pdhb – Pyruvate dehydrogenase E1 component subunit beta, Danio rerio

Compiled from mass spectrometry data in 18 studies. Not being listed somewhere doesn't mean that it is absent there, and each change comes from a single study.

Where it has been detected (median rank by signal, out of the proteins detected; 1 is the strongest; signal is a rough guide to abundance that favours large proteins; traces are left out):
* ventricle; no. 68 of 5000 (1 study)
* atrium; no. 86 of 5300 (1 study)
* heart ventricle; no. 46 of 440 (1 study)
* heart; no. 98 of 1200 (1 study)
* heart atrium; no. 100 of 830 (1 study)
* tectum and habenula; no. 100 of 720 (1 study)
* PAC2 cells; no. 320 of 6400 (1 study)
* eye; no. 180 of 1700 (2 studies, 160 to 190)
* sperm; no. 310 of 4700 (1 study)
* larval trunk; no. 340 of 5700 (1 study)
* liver; no. 290 of 3000 (2 studies, 220 to 360)
* testis; no. 180 of 1100 (1 study)
* telencephalon; no. 180 of 700 (1 study)
* medulla oblongata; no. 180 of 580 (1 study)
* embryo; no. 570 of 2700 (2 studies)
* endothelial cells; no. 570 of 2000 (1 study)
* larva; no. 560 of 1300 (1 study)

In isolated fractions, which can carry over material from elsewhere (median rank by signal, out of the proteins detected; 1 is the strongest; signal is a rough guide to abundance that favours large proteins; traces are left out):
* retina photoreceptors, outer segments; no. 47 of 1000 (1 study)
* heart ventricle, half-decellularized extracellular matrix; no. 68 of 370 (1 study)
* heart ventricle, decellularized extracellular matrix; no. 72 of 360 (1 study)
* brain, myelin; no. 120 of 480 (1 study)
* skeletal muscle, mitochondria; no. 190 of 1100 (1 study)